# Gallus gallus Complex I subunit B13 (NDUFA5) [E1BRT9]

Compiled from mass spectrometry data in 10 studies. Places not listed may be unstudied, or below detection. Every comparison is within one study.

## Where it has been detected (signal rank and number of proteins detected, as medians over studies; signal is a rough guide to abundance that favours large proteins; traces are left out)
- liver | rank 310 of 3300 (2 studies, 190 to 420)
- brain | rank 930 of 6300 (1 study)
- skeletal muscle | rank 430 of 1000 (1 study)
- midbrain | rank 1200 of 5800 (1 study)
- breast muscle | rank 650 of 1300 (1 study)
- DT40 cells | rank 1600 of 5100 (2 studies, 750 to 2500)
- chondrogenic micromass culture | rank 2100 of 5900 (1 study)

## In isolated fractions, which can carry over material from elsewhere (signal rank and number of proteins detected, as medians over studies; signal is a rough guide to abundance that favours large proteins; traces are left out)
- pectoralis major muscle, sarcoplasmic reticulum | rank 250 of 1700 (1 study)

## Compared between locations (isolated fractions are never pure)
- migrasomes (trypsin) vs cell body [Gallus gallus embryo cells]: 2.3-fold higher (n=2)